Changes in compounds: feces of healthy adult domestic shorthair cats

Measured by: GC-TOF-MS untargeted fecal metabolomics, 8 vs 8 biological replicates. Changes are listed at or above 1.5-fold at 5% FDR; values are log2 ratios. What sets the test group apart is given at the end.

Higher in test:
metabolite,log2_ratio,replicates_agreeing
4-Aminobutyric acid,+5.6,8/8
1-Kestose,+5.0,6/8
Galactinol,+4.7,8/8
Gluconic acid,+4.1,8/8
Melezitose,+4.1,8/8
2-Hydroxyhexanoic acid,+3.9,8/8
Sucrose,+3.9,8/8
Urea,+3.8,7/8
2-Pyrrolidinone,+3.5,8/8
"1,3-Propanediol",+3.0,8/8
Mannosylglycerate,+2.8,8/8
Maltotriose,+2.6,8/8
Pinitol,+2.4,8/8
2-Hydroxyvaleric acid,+2.4,6/8
3-Aminoisobutyric acid,+2.4,8/8
Allantoic acid,+2.2,7/8
2-Hydroxybutyric acid,+2.0,8/8
Palatinitol,+1.9,7/8
Ornithine,+1.8,8/8
N-Methylalanine,+1.7,7/8
Sorbitol,+1.7,8/8
Phenylalanine,+1.7,8/8
Histidine,+1.7,7/8
UDP-glucuronic acid,+1.6,8/8
Galactonic acid,+1.5,8/8
Valine,+1.5,8/8
Gentiobiose,+1.5,8/8
Leucine,+1.5,8/8
Cysteine,+1.3,8/8
3-Phenyllactic acid,+1.3,8/8
myo-Inositol,+1.3,8/8
Ala-Ala,+1.3,8/8
Lyxitol,+1.2,8/8
Tyrosine,+1.1,8/8
Alanine,+1.0,8/8
Ribonic acid,+0.9,8/8
trans-4-Hydroxyproline,+0.9,8/8
Ketohexose,+0.8,8/8

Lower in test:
metabolite,log2_ratio,replicates_agreeing
Lyxose,-5.3,8/8
3-(3-Hydroxyphenyl)propionic acid,-5.2,8/8
3-Hydroxyphenylacetic acid,-4.2,8/8
Xylose,-3.8,8/8
Glutamic acid,-3.0,7/8
4-Hydroxybenzoic acid,-3.0,8/8
3-(4-Hydroxyphenyl)propionic acid,-2.8,8/8
Ferulic acid,-2.8,8/8
4-Hydroxyphenylacetic acid,-2.8,7/8
Indole-3-acetic acid,-2.7,7/8
Sinapic acid,-2.7,8/8
N-Acetylaspartic acid,-2.6,8/8
Cellobiose,-2.6,8/8
Piperidone,-2.3,8/8
Cytosine,-2.3,8/8
Indole-3-lactic acid,-2.2,8/8
Adenine,-2.2,8/8
Pantothenic acid,-2.0,8/8
Xylulose,-2.0,8/8
"2,4-Diaminobutyric acid",-2.0,8/8
cis-Sinapic acid,-1.9,8/8
Threitol,-1.9,8/8
Inositol 4-phosphate,-1.7,8/8
Isopentadecanoic acid,-1.7,7/8
Xanthine,-1.6,8/8
Deoxyguanosine,-1.6,8/8
Glutaric acid,-1.5,7/8
Nicotinic acid,-1.4,8/8
Ribose,-1.4,8/8
Vanillic acid,-1.3,8/8
N-Acetylornithine,-1.3,7/8
Adipic acid,-1.2,8/8
3-Hydroxy-3-methylglutaric acid,-1.2,8/8
Homovanillic acid,-1.2,8/8
6-Hydroxynicotinic acid,-1.1,8/8
2-Deoxytetronic acid,-1.0,8/8
Pentadecanoic acid,-0.9,8/8
"3,4-Dihydroxyhydrocinnamic acid",-0.9,7/8

What differed: clindamycin with synbiotic (days 26-28) vs baseline. Healthy adult research cats on a single dry diet received 150 mg clindamycin by mouth once daily for 21 days, together with a commercial synbiotic containing probiotic bacteria and prebiotic fiber. Clindamycin is a lincosamide antibiotic that inhibits bacterial protein synthesis and strongly suppresses anaerobic gut bacteria. Three-day pooled feces from the end of treatment were compared with pooled feces from the same cats at baseline, using untargeted GC-TOF mass spectrometry.

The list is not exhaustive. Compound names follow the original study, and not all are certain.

4-Aminobutyric acid shows the largest rise, followed by dietary oligosaccharides such as 1-kestose, melezitose and sucrose. Plant-derived pentoses such as lyxose and xylose fall, along with microbial phenolic acids such as 3-(3-hydroxyphenyl)propionic acid and 3-hydroxyphenylacetic acid, and with ferulic and sinapic acids. The antibiotic and the synbiotic were given together, so these changes reflect the combination and cannot be credited to the synbiotic alone.